**Arabidopsis thaliana HR4 (RPW8-like protein 4) [Q9SCS6]**

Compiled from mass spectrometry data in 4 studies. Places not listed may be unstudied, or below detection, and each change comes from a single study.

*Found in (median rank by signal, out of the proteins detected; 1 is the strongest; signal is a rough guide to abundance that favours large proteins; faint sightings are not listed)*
- whole plant; no. 6900 of 10000 (1 study)

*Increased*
- ciaf1-1 mutant vs wild type Col-0 [leaves of mature rosette of Arabidopsis thaliana]: 2.3× (n=2)

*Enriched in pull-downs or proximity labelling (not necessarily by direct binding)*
- YFP-PAD4 pull-down vs YFP alone [GFP-trap pull-downs from rosette leaves of Arabidopsis thaliana 6 h after Pf0-1 avrRps4 infiltration]: 12× (n=4)

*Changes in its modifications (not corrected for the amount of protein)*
- K108 ubiquitination (K-ε-GG) (Q9SCS6): dexamethasone (10 µM, 6 h, VND7 induction) vs mock, in VND7-VP16-GR line [10-day-old Arabidopsis thaliana seedlings]: 4.6× lower (n=4)
- K149 ubiquitination (K-ε-GG) (Q9SCS6): dexamethasone (10 µM, 6 h, VND7 induction) vs mock, in VND7-VP16-GR line [10-day-old Arabidopsis thaliana seedlings]: 2.6× lower (n=4)
- K160 ubiquitination (K-ε-GG) (Q9SCS6): dexamethasone (10 µM, 6 h, VND7 induction) vs mock, in VND7-VP16-GR line [10-day-old Arabidopsis thaliana seedlings]: 3.5× lower (n=4)
- K163 ubiquitination (K-ε-GG) (Q9SCS6): dexamethasone (10 µM, 6 h, VND7 induction) vs mock, in VND7-VP16-GR line [10-day-old Arabidopsis thaliana seedlings]: 3.2× lower (n=4)
- K36 ubiquitination (K-ε-GG) (Q9SCS6): dexamethasone (10 µM, 6 h, VND7 induction) vs mock, in VND7-VP16-GR line [10-day-old Arabidopsis thaliana seedlings]: 1.8× lower (n=4)
- K60 ubiquitination (K-ε-GG) (Q9SCS6): dexamethasone (10 µM, 6 h, VND7 induction) vs mock, in VND7-VP16-GR line [10-day-old Arabidopsis thaliana seedlings]: 16× lower (n=4)
- K67 ubiquitination (K-ε-GG) (Q9SCS6): dexamethasone (10 µM, 6 h, VND7 induction) vs mock, in VND7-VP16-GR line [10-day-old Arabidopsis thaliana seedlings]: 3.2× lower (n=4)
- K84 ubiquitination (K-ε-GG) (Q9SCS6): dexamethasone (10 µM, 6 h, VND7 induction) vs mock, in VND7-VP16-GR line [10-day-old Arabidopsis thaliana seedlings]: 2.9× lower (n=4)